# Mouse macrophages exposed to Neisseria outer membrane vesicles versus PBS (rows 1–357 of 1073)

Outer membrane vesicles are small blebs shed by Gram-negative bacteria. They carry lipopolysaccharide, lipoproteins and toxins into host cells. Here cultured mouse macrophages were given 50 µg/mL Neisseria vesicles or PBS for 24 hours and compared by label-free proteomics. The study's interest is that vesicle toxins impair mitochondria, halt host protein synthesis and can trigger mitochondrial apoptosis and NLRP3 inflammasome activation.

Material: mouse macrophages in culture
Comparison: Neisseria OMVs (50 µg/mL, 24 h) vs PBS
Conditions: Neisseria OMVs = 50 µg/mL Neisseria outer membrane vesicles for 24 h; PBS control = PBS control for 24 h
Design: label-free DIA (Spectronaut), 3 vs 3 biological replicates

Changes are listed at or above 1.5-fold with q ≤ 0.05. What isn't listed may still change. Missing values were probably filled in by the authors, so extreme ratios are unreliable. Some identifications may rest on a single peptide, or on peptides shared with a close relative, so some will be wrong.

Of 5548 proteins tested, 577 were higher and 496 lower in “Neisseria OMVs” than in “PBS control”.

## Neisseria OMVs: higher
gene_name	accession	protein	fold_change	q
Il1rn	P25085	Interleukin-1 receptor antagonist protein	130x	7e-06
Gbp2	Q9Z0E6	Guanylate-binding protein 2	56x	0.0003
Pfkfb2	P70265	6-phosphofructo-2-kinase/fructose-2,6-bisphosphatase 2	52x	0.002
Cmpk2	Q3U5Q7	UMP-CMP kinase 2, mitochondrial	50x	6e-05
Ifit3	Q64345	Interferon-induced protein with tetratricopeptide repeats 3	47x	1e-05
Ifit1	Q64282	Antiviral innate immune response effector IFIT1	40x	7e-06
Ptges	Q9JM51	Prostaglandin E synthase	28x	0.004
Isg15	Q64339	Ubiquitin-like protein ISG15	27x	0.0002
Ptgs2	Q05769	Prostaglandin G/H synthase 2	24x	1e-05
Arpc1a	Q9R0Q6	Actin-related protein 2/3 complex subunit 1A	24x	8e-05
Fosl2	P47930	Fos-related antigen 2	18x	0.001
Rsad2	Q8CBB9	S-adenosylmethionine-dependent nucleotide dehydratase RSAD2	17x	0.004
Pyhin1	Q8BV49	Pyrin and HIN domain-containing protein 1	16x	5e-05
Cd38	P56528	ADP-ribosyl cyclase/cyclic ADP-ribose hydrolase 1	15x	0.004
Tgtp2/Tgtp1	Q3T9E4	T-cell-specific guanine nucleotide triphosphate-binding protein 2	13x	0.01
Znf800	Q0VEE6	Zinc finger protein 800	13x	0.0002
Oasl1	Q8VI94	2'-5'-oligoadenylate synthase-like protein 1	13x	0.0009
Fcgr4	A0A0B4J1G0	Low affinity immunoglobulin gamma Fc region receptor III-A	12x	0.0001
Enpp4	Q8BTJ4	Bis(5'-adenosyl)-triphosphatase enpp4	12x	0.0008
Ifi205a	Q8CGE8	Interferon-activable protein 205-A	11x	9e-05
Ifih1	Q8R5F7	Interferon-induced helicase C domain-containing protein 1	11x	4e-05
Trafd1	Q3UDK1	TRAF-type zinc finger domain-containing protein 1	9.6x	0.006
Relb	Q04863	Transcription factor RelB	9.3x	0.0005
Nt5c3a	Q9D020	Cytosolic 5'-nucleotidase 3A	9x	4e-06
Tmco3	Q8BH01	Transmembrane and coiled-coil domain-containing protein 3	9x	0.009
Gas7	Q60780	Growth arrest-specific protein 7	9x	0.0007
Ca13	Q9D6N1	Carbonic anhydrase 13	7.8x	0.0007
Tpx2	A2APB8	Targeting protein for Xklp2	7.2x	4e-06
Gch1	Q05915	GTP cyclohydrolase 1	7.1x	0.006
Sqstm1	Q64337	Sequestosome-1	6.7x	2e-05
Spp2	Q8K1I3	Secreted phosphoprotein 24	6.4x	0.0007
Nfkb2	Q9WTK5	Nuclear factor NF-kappa-B p100 subunit	6.4x	1e-05
Rc3h2	P0C090	Roquin-2	6.3x	0.04
Tpst1	O70281	Protein-tyrosine sulfotransferase 1	6.1x	0.001
Fcgr2	P08101	Low affinity immunoglobulin gamma Fc region receptor II	6x	5e-05
Rigi	Q6Q899	Antiviral innate immune response receptor RIG-I	6x	0.0002
Cgnl1	Q6AW69	Cingulin-like protein 1	5.9x	0.0004
Sdr42e1	Q9D665	Short-chain dehydrogenase/reductase family 42E member 1	5.9x	0.005
P15092	P15092		5.8x	0.0001
Parp14	Q2EMV9	Protein mono-ADP-ribosyltransferase PARP14	5.8x	8e-05
Fabp3	P11404	Fatty acid-binding protein, heart	5.6x	2e-05
Alas1	Q8VC19	5-aminolevulinate synthase, non-specific, mitochondrial	5.6x	5e-05
Helz2	E9QAM5	3'-5' exoribonuclease HELZ2	5.5x	0.0006
Stat2	Q9WVL2	Signal transducer and activator of transcription 2	5.4x	4e-05
Cav1	P49817	Caveolin-1	5.3x	0.001
Dtx3l	Q3UIR3	E3 ubiquitin-protein ligase DTX3L	5.1x	9e-06
Ifi35	Q9D8C4	Interferon-induced 35 kDa protein homolog	5.1x	3e-05
Parp9	Q8CAS9	Protein mono-ADP-ribosyltransferase PARP9	5.1x	0.0001
Gbp3	Q61107	Guanylate-binding protein 3	5.1x	5e-05
Lztfl1	Q9JHQ5	Leucine zipper transcription factor-like protein 1	5x	9e-06
Acp5	Q05117	Tartrate-resistant acid phosphatase type 5	5x	0.0005
Slc15a3	Q8BPX9	Solute carrier family 15 member 3	5x	1e-05
Pbx2/Pbx1	O35984	Pre-B-cell leukemia transcription factor 2	4.9x	0.05
Arg1	Q61176	Arginase-1	4.9x	0.002
Nudt9	Q8BVU5	ADP-ribose pyrophosphatase, mitochondrial	4.6x	2e-05
Slc7a2	P18581	Cationic amino acid transporter 2	4.6x	5e-05
Tyw1	Q8BJM7	S-adenosyl-L-methionine-dependent tRNA 4-demethylwyosine synthase TYW1	4.6x	4e-05
Tma16	Q9CR02	Translation machinery-associated protein 16	4.5x	5e-05
Daxx	O35613	Death domain-associated protein 6	4.5x	0.0007
Marcksl1	P28667	MARCKS-related protein	4.5x	0.0002
Samd9l	Q69Z37	Sterile alpha motif domain-containing protein 9-like	4.5x	0.0002
Hmox1	P14901	Heme oxygenase 1	4.4x	8e-05
Q8WUR0	Q8WUR0	Protein C19orf12 homolog	4.4x	5e-05
Tubb4a	Q9D6F9	Tubulin beta-4A chain	4.4x	0.02
Ube2l6	Q9QZU9	Ubiquitin/ISG15-conjugating enzyme E2 L6	4.4x	0.0008
Etnk1	Q9D4V0	Ethanolamine kinase 1	4.4x	0.008
Itpkc	Q7TS72	Inositol-trisphosphate 3-kinase C	4.3x	0.02
Acsl1	P41216	Long-chain-fatty-acid--CoA ligase 1	4.3x	9e-05
Nmi	O35309	N-myc-interactor	4.3x	5e-05
Dhx58	Q99J87	ATP-dependent RNA helicase DHX58	4.2x	0.0004
Gvin1	Q80SU7	Interferon-induced very large GTPase 1	4.2x	0.0002
Rnf213	E9Q555	E3 ubiquitin-protein ligase RNF213	4.1x	0.0005
Trim34a	Q99PP6	E3 ubiquitin-protein ligase TRIM34A	4x	0.003
Stat1	P42225	Signal transducer and activator of transcription 1	4x	7e-05
Plk1	Q07832	Serine/threonine-protein kinase PLK1	3.9x	0.0009
Diaph3	Q9Z207	Protein diaphanous homolog 3	3.8x	0.002
Sntb1	Q99L88	Beta-1-syntrophin	3.8x	0.004
Ogfr	Q99PG2	Opioid growth factor receptor	3.8x	6e-05
Lox	P28301	Protein-lysine 6-oxidase	3.8x	0.002
Nifk	Q91VE6	MKI67 FHA domain-interacting nucleolar phosphoprotein	3.7x	0.0001
Trex1	Q91XB0	Three-prime repair exonuclease 1	3.7x	0.001
Ehd3	Q9QXY6	EH domain-containing protein 3	3.6x	0.0003
Mlkl	Q9D2Y4	Mixed lineage kinase domain-like protein	3.6x	4e-05
Bst2	Q8R2Q8	Bone marrow stromal antigen 2	3.5x	0.0006
Iigp1	Q9QZ85	Interferon-inducible GTPase 1	3.5x	0.03
Acsl5	Q8JZR0	Long-chain-fatty-acid--CoA ligase 5	3.5x	0.0001
H2-T23	P06339	H-2 class I histocompatibility antigen, D-37 alpha chain	3.4x	0.002
Prkcb	P68404	Protein kinase C beta type	3.4x	0.02
Stard5	Q9EPQ7	StAR-related lipid transfer protein 5	3.3x	0.0002
Psmd10	Q9Z2X2	26S proteasome non-ATPase regulatory subunit 10	3.3x	0.0003
Snx18	Q91ZR2	Sorting nexin-18	3.3x	0.0006
Junb	P09450	Transcription factor JunB	3.3x	0.0001
Tmem19	Q91W52	Transmembrane protein 19	3.2x	5e-05
Ehd1	Q9WVK4	EH domain-containing protein 1	3.2x	5e-05
Tmbim6	Q9D2C7	Bax inhibitor 1	3.2x	0.0001
Cpeb4	Q7TN98	Cytoplasmic polyadenylation element-binding protein 4	3.2x	0.0001
Tmsb4x	P20065	Thymosin beta-4	3.2x	0.007
Pstpip2	Q99M15	Proline-serine-threonine phosphatase-interacting protein 2	3.2x	0.0006
Sik3	Q6P4S6	Serine/threonine-protein kinase SIK3	3.1x	0.001
Bst1	Q64277	ADP-ribosyl cyclase/cyclic ADP-ribose hydrolase 2	3.1x	7e-05
Stat3	P42227	Signal transducer and activator of transcription 3	3.1x	6e-05
Sp100	O35892	Nuclear autoantigen Sp-100	3.1x	0.001
Prdx5	P99029	Peroxiredoxin-5, mitochondrial	3.1x	5e-05
Icam1	P13597	Intercellular adhesion molecule 1	3.1x	0.0006
Plpp3	Q99JY8	Phospholipid phosphatase 3	3.1x	0.02
Abcc5	Q9R1X5	ATP-binding cassette sub-family C member 5	3.1x	0.0009
Pnp	P23492	Purine nucleoside phosphorylase	3.1x	1e-05
Ninj1	O70131	Ninjurin-1	3.1x	0.0006
Camsap1	A2AHC3	Calmodulin-regulated spectrin-associated protein 1	3.1x	0.02
Slc2a1	P17809	Solute carrier family 2, facilitated glucose transporter member 1	3.1x	0.0001
Ifrd1	P19182	Interferon-related developmental regulator 1	3x	0.004
Mov10	P23249	Putative helicase MOV-10	3x	7e-05
Rnf114	Q9ET26	E3 ubiquitin-protein ligase RNF114	3x	6e-05
Igf2bp2	Q5SF07	Insulin-like growth factor 2 mRNA-binding protein 2	3x	0.0001
Ifitm3	Q9CQW9	Interferon-induced transmembrane protein 3	3x	0.003
Lrrk1	Q3UHC2	Leucine-rich repeat serine/threonine-protein kinase 1	3x	0.03
Notch1	Q01705	Neurogenic locus notch homolog protein 1	3x	0.02
Parp12	Q8BZ20	Protein mono-ADP-ribosyltransferase PARP12	2.9x	0.0002
Micall2	Q3TN34	MICAL-like protein 2	2.9x	0.0007
Tapbp	Q9R233	Tapasin	2.9x	0.0005
Met	P16056	Hepatocyte growth factor receptor	2.9x	0.003
Sod2	P09671	Superoxide dismutase [Mn], mitochondrial	2.9x	0.0008
Rnf149	Q3U2C5	E3 ubiquitin-protein ligase RNF149	2.9x	0.0005
Ass1	P16460	Argininosuccinate synthase	2.9x	0.0006
Tdrd7	Q8K1H1	Tudor domain-containing protein 7	2.9x	0.0006
Fndc3a	Q8BX90	Fibronectin type-III domain-containing protein 3A	2.8x	2e-05
Paxbp1	P58501	PAX3- and PAX7-binding protein 1	2.8x	0.04
Fnbp1l	Q8K012	Formin-binding protein 1-like	2.8x	0.0001
Znf281	Q99LI5	Zinc finger protein 281	2.8x	0.02
Sowahc	Q8C0J6	Ankyrin repeat domain-containing protein SOWAHC	2.8x	0.03
Msi2	Q920Q6	RNA-binding protein Musashi homolog 2	2.8x	0.004
Pik3ap1	Q9EQ32	Phosphoinositide 3-kinase adapter protein 1	2.8x	7e-05
Eif2ak2	Q03963	Interferon-induced, double-stranded RNA-activated protein kinase	2.8x	0.0001
Rab11fip1	Q9D620	Rab11 family-interacting protein 1	2.8x	6e-05
Tap2	P36371	Antigen peptide transporter 2	2.8x	6e-05
Cpeb3/Cpeb2	Q7TN99	Cytoplasmic polyadenylation element-binding protein 3	2.8x	0.01
Gab2	Q9Z1S8	GRB2-associated-binding protein 2	2.7x	0.01
Trim21	Q62191	E3 ubiquitin-protein ligase TRIM21	2.7x	7e-05
Hck	P08103	Tyrosine-protein kinase HCK	2.7x	7e-05
Abracl	Q4KML4	Costars family protein ABRACL	2.7x	0.0001
Gk	Q64516	Glycerol kinase	2.7x	0.0003
Oas1a	P11928	2'-5'-oligoadenylate synthase 1A	2.7x	0.003
Adprm	Q99KS6	Manganese-dependent ADP-ribose/CDP-alcohol diphosphatase	2.7x	0.05
Samhd1	Q60710	Deoxynucleoside triphosphate triphosphohydrolase SAMHD1	2.7x	0.0001
Polr2a	P08775	DNA-directed RNA polymerase II subunit RPB1	2.7x	5e-05
Bsg	P18572	Basigin	2.7x	6e-05
Tap1	P21958	Antigen peptide transporter 1	2.7x	0.0001
Slc7a1	Q09143	High affinity cationic amino acid transporter 1	2.6x	0.0002
Stambpl1	Q76N33	AMSH-like protease	2.6x	0.002
Nampt	Q99KQ4	Nicotinamide phosphoribosyltransferase	2.6x	9e-05
Ncam1	P13595	Neural cell adhesion molecule 1	2.6x	0.001
Atg16l1	Q8C0J2	Autophagy-related protein 16-1	2.6x	0.008
Syk	P48025	Tyrosine-protein kinase SYK	2.6x	6e-05
Tax1bp1	Q3UKC1	Tax1-binding protein 1 homolog	2.5x	9e-05
Tjap1	Q9DCD5	Tight junction-associated protein 1	2.5x	0.03
Casp1	P29452	Caspase-1	2.5x	8e-05
Carmil1	Q6EDY6	F-actin-uncapping protein LRRC16A	2.5x	0.02
Glrx	Q9QUH0	Glutaredoxin-1	2.5x	6e-05
Otud5	Q3U2S4	OTU domain-containing protein 5	2.5x	0.01
Mapk7	Q9WVS8	Mitogen-activated protein kinase 7	2.5x	0.01
Cyria	Q8BHZ0	CYFIP-related Rac1 interactor A	2.5x	7e-05
Clic4	Q9QYB1	Chloride intracellular channel protein 4	2.5x	0.0001
Lrrc25	Q8K1T1	Leucine-rich repeat-containing protein 25	2.5x	0.0001
Rimoc1	Q8BR90	RAB7A-interacting MON1-CCZ1 complex subunit 1	2.5x	0.01
Ifitm2	Q99J93	Interferon-induced transmembrane protein 2	2.4x	0.002
Fhl3	Q9R059	Four and a half LIM domains protein 3	2.4x	8e-05
Gsdmd	Q9D8T2	Gasdermin-D	2.4x	5e-05
Stk38l	Q7TSE6	Serine/threonine-protein kinase 38-like	2.4x	0.009
Plcb3	P51432	1-phosphatidylinositol 4,5-bisphosphate phosphodiesterase beta-3	2.4x	0.0003
Ampd3	O08739	AMP deaminase 3	2.4x	0.0001
Rhoc	Q62159	Rho-related GTP-binding protein RhoC	2.4x	7e-05
Bcl10	Q9Z0H7	B-cell lymphoma/leukemia 10	2.4x	0.0001
Vasp	P70460	Vasodilator-stimulated phosphoprotein	2.4x	9e-05
Rpe	Q8VEE0	Ribulose-phosphate 3-epimerase	2.4x	0.0001
Ythdf1	P59326	YTH domain-containing family protein 1	2.4x	0.006
Znfx1	Q8R151	NFX1-type zinc finger-containing protein 1	2.3x	0.0002
Psme2	P97372	Proteasome activator complex subunit 2	2.3x	0.0002
Dnajc1	Q61712	DnaJ homolog subfamily C member 1	2.3x	5e-05
Eng	Q63961	Endoglin	2.3x	0.001

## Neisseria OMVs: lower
gene	accession	protein_name	fold_change	q
Fam111a	Q9D2L9	Serine protease FAM111A	73x	8e-05
Uhrf1	Q8VDF2	E3 ubiquitin-protein ligase UHRF1	40x	0.0001
Ect2	Q07139	Protein ECT2	39x	0.01
Pros1	Q08761	Vitamin K-dependent protein S	29x	0.002
Arl4c	P61208	ADP-ribosylation factor-like protein 4C	26x	0.02
Rrm2	P11157	Ribonucleoside-diphosphate reductase subunit M2	25x	0.006
Mki67	E9PVX6	Proliferation marker protein Ki-67	16x	4e-05
Aurkb	O70126	Aurora kinase B	13x	0.003
Timeless	Q9R1X4	Protein timeless homolog	12x	0.0006
Mak16	Q8BGS0	Protein MAK16 homolog	12x	6e-05
Plau	P06869	Urokinase-type plasminogen activator	11x	5e-05
Cyp51a1	Q8K0C4	Lanosterol 14-alpha demethylase	11x	9e-05
Incenp	Q9WU62	Inner centromere protein	11x	0.0004
Asf1b	Q9DAP7	Histone chaperone ASF1B	11x	0.0002
Hells	Q60848	Lymphocyte-specific helicase	10x	0.0006
Nuf2	Q99P69	Kinetochore protein Nuf2	9.5x	0.0006
Fbxo38	Q8BMI0	F-box only protein 38	9.1x	0.04
Thg1l	Q9CY52	Probable tRNA(His) guanylyltransferase	9.1x	0.0004
Ube2c	Q9D1C1	Ubiquitin-conjugating enzyme E2 C	9.1x	6e-05
Txnip	Q8BG60	Thioredoxin-interacting protein	8.7x	0.01
Pdlim1	O70400	PDZ and LIM domain protein 1	8.6x	0.02
C1qc	Q02105	Complement C1q subcomponent subunit C	8.4x	7e-05
Cdk4	P30285	Cyclin-dependent kinase 4	7.9x	0.0007
Rad51	Q08297	DNA repair protein RAD51 homolog 1	7.4x	0.003
Mrps35	Q8BJZ4	Small ribosomal subunit protein mS35	6.9x	0.04
Depdc7	Q91WS7	DEP domain-containing protein 7	6.7x	0.002
C1qb	P14106	Complement C1q subcomponent subunit B	6.6x	0.0001
Abl1/Abl2	P00520	Tyrosine-protein kinase ABL1	6.4x	0.0008
Fchsd2	Q3USJ8	F-BAR and double SH3 domains protein 2	6.1x	0.007
Csf1r	P09581	Macrophage colony-stimulating factor 1 receptor	6x	0.0004
Tmem59	Q9QY73	Transmembrane protein 59	5.9x	0.0009
Nrp1	P97333	Neuropilin-1	5.9x	3e-05
Ivns1abp	Q920Q8	Influenza virus NS1A-binding protein homolog	5.8x	0.004
Stab1	Q8R4Y4	Stabilin-1	5.6x	3e-05
Xxylt1	Q3U4G3	Xyloside xylosyltransferase 1	5.5x	0.05
Pgam2	O70250	Phosphoglycerate mutase 2	5.4x	0.0001
Pbrm1	Q8BSQ9	Protein polybromo-1	5.1x	2e-05
Ndufa4	Q62425	Cytochrome c oxidase subunit NDUFA4	5x	2e-05
Ndufa12	Q7TMF3	NADH dehydrogenase [ubiquinone] 1 alpha subcomplex subunit 12	4.7x	0.0001
Serinc3	Q9QZI9	Serine incorporator 3	4.7x	0.0003
Mrfap1	Q9CQL7	MORF4 family-associated protein 1	4.5x	0.0005
Cks1b	P61025	Cyclin-dependent kinases regulatory subunit 1	4.5x	0.002
Tcp11l2	Q8K1H7	T-complex protein 11-like protein 2	4.4x	0.002
Fuca1	Q99LJ1	Tissue alpha-L-fucosidase	4.4x	8e-05
Nop53	Q8BK35	Ribosome biogenesis protein NOP53	4.4x	0.0005
Fam234b	Q8BYI8	Protein FAM234B	4.4x	0.007
Aldh1a2	Q62148	Retinal dehydrogenase 2	4.4x	0.02
Il6st	Q00560	Interleukin-6 receptor subunit beta	4.3x	0.05
Tspan14	Q8QZY6	Tetraspanin-14	4.3x	0.0002
Actg1	P63260	Actin, cytoplasmic 2	4.2x	0.02
Cdkal1	Q91WE6	Threonylcarbamoyladenosine tRNA methylthiotransferase	4.1x	0.0003
Serpine2	Q07235	Glia-derived nexin	4.1x	0.003
Dhps	Q3TXU5	Deoxyhypusine synthase	4x	0.0001
Slc9a8	Q8R4D1	Sodium/hydrogen exchanger 8	4x	0.04
Kif20a	P97329	Kinesin-like protein KIF20A	4x	0.05
Fmo5	P97872	Flavin-containing monooxygenase 5	3.9x	4e-05
Ube2s	Q921J4	Ubiquitin-conjugating enzyme E2 S	3.9x	0.05
Csf1	P07141	Macrophage colony-stimulating factor 1	3.9x	0.0001
Itm2b	O89051	Integral membrane protein 2B	3.9x	0.002
Fdft1	P53798	Squalene synthase	3.9x	8e-05
Dlgap5	Q8K4R9	Disks large-associated protein 5	3.8x	0.0006
Kif23	E9Q5G3	Kinesin-like protein KIF23	3.8x	0.01
Znf706	Q9D115	Zinc finger protein 706	3.8x	0.006
Rbl1	Q64701	Retinoblastoma-like protein 1	3.8x	0.004
Mastl	Q8C0P0	Serine/threonine-protein kinase greatwall	3.7x	0.02
Il10rb	Q61190	Interleukin-10 receptor subunit beta	3.7x	0.01
Sec14l1	A8Y5H7	SEC14-like protein 1	3.6x	0.02
Atad2	Q8CDM1	ATPase family AAA domain-containing protein 2	3.6x	7e-05
Morf4l1	P60762	Mortality factor 4-like protein 1	3.6x	0.0007
Fads2	Q9Z0R9	Acyl-CoA 6-desaturase	3.6x	0.0006
Pltp	P55065	Phospholipid transfer protein	3.5x	0.008
Kifc1	Q9QWT9	Kinesin-like protein KIFC1	3.5x	0.0002
Top2a	Q01320	DNA topoisomerase 2-alpha	3.4x	1e-05
Laptm4a	Q60961	Lysosomal-associated transmembrane protein 4A	3.4x	0.04
Bad	Q61337	Bcl2-associated agonist of cell death	3.4x	0.005
Mtfr2	Q8VED8	Mitochondrial fission regulator 2	3.4x	0.006
Dag1	Q62165	Dystroglycan 1	3.4x	0.0001
Mug1	P28665	Murinoglobulin-1	3.4x	5e-05
Dolk	Q8R2Y3	Dolichol kinase	3.4x	0.004
Igf2r	Q07113	Cation-independent mannose-6-phosphate receptor	3.4x	0.0002
Ca5b	Q9QZA0	Carbonic anhydrase 5B, mitochondrial	3.3x	0.03
Adam15	O88839	Disintegrin and metalloproteinase domain-containing protein 15	3.3x	0.0001
Antxr2	Q6DFX2	Anthrax toxin receptor 2	3.3x	0.0003
Adam10	O35598	Disintegrin and metalloproteinase domain-containing protein 10	3.3x	2e-05
Kif22	Q3V300	Kinesin-like protein KIF22	3.2x	0.03
Ndufv3	Q8BK30	NADH dehydrogenase [ubiquinone] flavoprotein 3, mitochondrial	3.2x	0.003
Angptl2	Q9R045	Angiopoietin-related protein 2	3.2x	0.001
Slc9a9	Q8BZ00	Sodium/hydrogen exchanger 9	3.2x	0.0006
Kif11	Q6P9P6	Kinesin-like protein KIF11	3.2x	0.01
Clpb	Q60649	Mitochondrial disaggregase	3.2x	8e-05
Lipt2	Q9D009	Octanoyl-[acyl-carrier-protein]:protein N-octanoyltransferase LIPT2, mitochondrial	3.2x	0.005
Cadm1	Q8R5M8	Cell adhesion molecule 1	3.2x	6e-05
Ndufa7	Q9Z1P6	NADH dehydrogenase [ubiquinone] 1 alpha subcomplex subunit 7	3.2x	8e-05
Ttyh2	Q3TH73	Protein tweety homolog 2	3.1x	0.0002
Gorasp1	Q91X51	Golgi reassembly-stacking protein 1	3.1x	0.004
Sdf4	Q61112	45 kDa calcium-binding protein	3.1x	0.0005
Rrm1	P07742	Ribonucleoside-diphosphate reductase large subunit	3.1x	0.0005
Chaf1b	Q9D0N7	Chromatin assembly factor 1 subunit B	3.1x	0.04
Ndufa2	Q9CQ75	NADH dehydrogenase [ubiquinone] 1 alpha subcomplex subunit 2	3x	0.0007
Rrp1	P56183	Ribosomal RNA processing protein 1 homolog A	3x	8e-05
Ndufs1	Q91VD9	NADH-ubiquinone oxidoreductase 75 kDa subunit, mitochondrial	3x	3e-05
Slc1a5	P51912	Neutral amino acid transporter B(0)	3x	0.0005
Cdca8	Q8BHX3	Borealin	3x	0.0002
Itga6	Q61739	Integrin alpha-6	3x	8e-05
Rrp36	Q3UFY0	Ribosomal RNA processing protein 36 homolog	2.9x	0.005
Fads1	Q920L1	Acyl-CoA (8-3)-desaturase	2.9x	0.0001
Echdc2	Q3TLP5	Enoyl-CoA hydratase domain-containing protein 2, mitochondrial	2.9x	0.007
Fbxo28	Q8BIG4	F-box only protein 28	2.9x	0.007
Pold1	P52431	DNA polymerase delta catalytic subunit	2.8x	0.002
Ndufv1	Q91YT0	NADH dehydrogenase [ubiquinone] flavoprotein 1, mitochondrial	2.8x	5e-05
Cnot8	Q9D8X5	CCR4-NOT transcription complex subunit 8	2.8x	0.03
Cnn3	Q9DAW9	Calponin-3	2.8x	0.008
Cdk1	P11440	Cyclin-dependent kinase 1	2.8x	6e-05
Mertk	Q60805	Tyrosine-protein kinase Mer	2.8x	0.002
Kifc3	O35231	Kinesin-like protein KIFC3	2.8x	0.02
Hmgcr	Q01237	3-hydroxy-3-methylglutaryl-coenzyme A reductase	2.8x	0.001
Cebpa	P53566	CCAAT/enhancer-binding protein alpha	2.8x	0.003
Gpn3	Q9D3W4	GPN-loop GTPase 3	2.8x	0.05
Llph	Q9D945	Protein LLP homolog	2.8x	0.004
Uhrf2	Q7TMI3	E3 ubiquitin-protein ligase UHRF2	2.8x	0.0007
Ndufs6	P52503	NADH dehydrogenase [ubiquinone] iron-sulfur protein 6, mitochondrial	2.7x	0.0004
Lias	Q99M04	Lipoyl synthase, mitochondrial	2.7x	0.02
Hfe	P70387	Hereditary hemochromatosis protein homolog	2.7x	0.02
Plekhm1	Q7TSI1	Pleckstrin homology domain-containing family M member 1	2.7x	0.01
Q8K039	Q8K039	Uncharacterized protein KIAA1143 homolog	2.7x	0.05
Cd109	Q8R422	CD109 antigen	2.7x	0.0001
Steap3	Q8CI59	Metalloreductase STEAP3	2.7x	7e-05
Q8VE95	Q8VE95	UPF0598 protein C8orf82 homolog	2.7x	0.01
Mtnd1	P03888	NADH-ubiquinone oxidoreductase chain 1	2.7x	0.0003
Cuedc2	Q9CXX9	CUE domain-containing protein 2	2.7x	0.002
Apoe	P08226	Apolipoprotein E	2.7x	0.0004
Med28	Q920D3	Mediator of RNA polymerase II transcription subunit 28	2.6x	0.04
C1qa	P98086	Complement C1q subcomponent subunit A	2.6x	0.0004
Timm10b	Q9WV96	Mitochondrial import inner membrane translocase subunit Tim10 B	2.6x	0.0002
Rif1	Q6PR54	Telomere-associated protein RIF1	2.6x	0.003
Gga2	Q6P5E6	ADP-ribosylation factor-binding protein GGA2	2.6x	0.0004
Cspg4	Q8VHY0	Chondroitin sulfate proteoglycan 4	2.6x	8e-05
Hmbox1	Q8BJA3	Homeobox-containing protein 1	2.6x	0.01
Rnf130	Q8VEM1	E3 ubiquitin-protein ligase RNF130	2.6x	0.03
Flcn	Q8QZS3	Folliculin	2.5x	0.01
mt-Nd3	P03899	NADH-ubiquinone oxidoreductase chain 3	2.5x	0.0007
Nsd2	Q8BVE8	Histone-lysine N-methyltransferase NSD2	2.5x	0.001
Plrg1	Q922V4	Pleiotropic regulator 1	2.5x	0.0005
Mrc1	Q61830	Macrophage mannose receptor 1	2.5x	0.0001
Rfc1	P35601	Replication factor C subunit 1	2.5x	0.0003
Atp2b4	Q6Q477	Plasma membrane calcium-transporting ATPase 4	2.5x	0.03
Stard4	Q99JV5	StAR-related lipid transfer protein 4	2.5x	0.001
Ceacam1	P31809	Cell adhesion molecule CEACAM1	2.5x	0.0008
Cst3	P21460	Cystatin-C	2.5x	0.0002
Nsa2	Q9CR47	Ribosome biogenesis protein NSA2 homolog	2.4x	0.002
Tcn2	O88968	Transcobalamin-2	2.4x	0.02
Lpl	P11152	Lipoprotein lipase	2.4x	0.001
Ndufs5	Q99LY9	NADH dehydrogenase [ubiquinone] iron-sulfur protein 5	2.4x	9e-05
Mfge8	P21956	Lactadherin	2.4x	6e-05
Pigx	Q99LV7	GPI alpha-1,4-mannosyltransferase I, stabilizing subunit	2.4x	0.02
Rsl24d1	Q99L28	Probable ribosome biogenesis protein RLP24	2.4x	0.002
Lrp1b	Q9JI18	Low-density lipoprotein receptor-related protein 1B	2.4x	0.0002
Slc29a1	Q9JIM1	Equilibrative nucleoside transporter 1	2.4x	0.004
Tfrc	Q62351	Transferrin receptor protein 1	2.4x	0.0001
Tmem87a	Q8BXN9	Transmembrane protein 87A	2.4x	0.0003
Impact	O55091	Protein IMPACT	2.3x	0.02
Spp1	P10923	Osteopontin	2.3x	0.02
Pole4	Q9CQ36	DNA polymerase epsilon subunit 4	2.3x	0.004
Sort1	Q6PHU5	Sortilin	2.3x	0.0002
Dgcr8	Q9EQM6	Microprocessor complex subunit DGCR8	2.3x	0.01
Ndufa13	Q9ERS2	NADH dehydrogenase [ubiquinone] 1 alpha subcomplex subunit 13	2.3x	7e-05
Fmc1	Q9CR13	Protein FMC1 homolog	2.3x	0.02
Kank2	Q8BX02	KN motif and ankyrin repeat domain-containing protein 2	2.3x	0.01
Adcy9	P51830	Adenylate cyclase type 9	2.3x	0.02
Zfp91	Q62511	E3 ubiquitin-protein ligase ZFP91	2.3x	0.009
Orc2	Q60862	Origin recognition complex subunit 2	2.3x	0.04
Elp3	Q9CZX0	Elongator complex protein 3	2.3x	0.002
Dnmt1	P13864	DNA (cytosine-5)-methyltransferase 1	2.3x	0.0002
Q80X32	Q80X32	UPF0461 protein C5orf24 homolog	2.3x	0.02
Wdr74	Q8VCG3	WD repeat-containing protein 74	2.3x	0.0009
Bet1l	O35153	BET1-like protein	2.3x	0.006
Fli1	P26323	Friend leukemia integration 1 transcription factor	2.3x	0.02
Cetn3	O35648	Centrin-3	2.3x	0.004

The proteins that rise include many interferon-stimulated proteins, such as Ifit1, Ifit3, Isg15, Rsad2, Cmpk2, Gbp2 and Oasl1, together with inflammatory mediators like prostaglandin synthases Ptgs2 and Ptges and the IL-1 receptor antagonist. The proteins that fall are dominated by cell-cycle and DNA-replication factors (Mki67, Aurkb, Rrm2, Uhrf1, Incenp, Ube2c), which suggests the cells stopped proliferating. Because the vesicles carry lipopolysaccharide, much of this profile probably reflects ordinary Toll-like receptor activation and not mitochondrial toxicity alone, and cell death by 24 hours may also alter the population that was sampled.